**Chlorocebus sabaeus Asparaginase and isoaspartyl peptidase 1 (ASRGL1)**

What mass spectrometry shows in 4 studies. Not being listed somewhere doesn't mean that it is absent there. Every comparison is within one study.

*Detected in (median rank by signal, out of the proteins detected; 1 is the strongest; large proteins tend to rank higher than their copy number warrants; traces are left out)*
- Vero E6 cells — no. 1600 of 5100 (2 studies, 1500 to 1600)
- Vero E6 cells (Chlorocebus sabaeus with Severe acute respiratory syndrome coronavirus 2) — no. 1800 of 4400 (3 studies, 520 to 2300)
- COS-7 cells — no. 2700 of 7900 (1 study)

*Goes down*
- SARS-CoV-2 infection (24 h) vs mock, in Vero E6 African green monkey kidney cells: 1.3× (n=3)